**gatA (Glutamyl-tRNA(Gln) amidotransferase subunit A), Zymomonas mobilis**

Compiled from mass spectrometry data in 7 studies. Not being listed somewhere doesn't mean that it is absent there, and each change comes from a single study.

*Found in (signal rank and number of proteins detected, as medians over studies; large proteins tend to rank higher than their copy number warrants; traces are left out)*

- cultured cells	#93 of 1500 (7 studies, 59 to 190)

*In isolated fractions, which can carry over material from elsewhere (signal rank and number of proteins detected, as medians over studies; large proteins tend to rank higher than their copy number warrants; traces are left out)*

- cultured cells, culture medium	#110 of 1200 (1 study)

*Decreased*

- extracellular fraction (culture supernatant) of Zymomonas mobilis ZM4 expressing Caulobacter crescentus glycosyl hydrolase GH3 | cellobiose-adapted growth vs glucose growth | 1.8× (n=3)
- extracellular fraction (culture supernatant) of Zymomonas mobilis ZM4 expressing Caulobacter crescentus glycosyl hydrolase GH3 | sucrose-adapted growth vs glucose growth | 1.7× (n=3)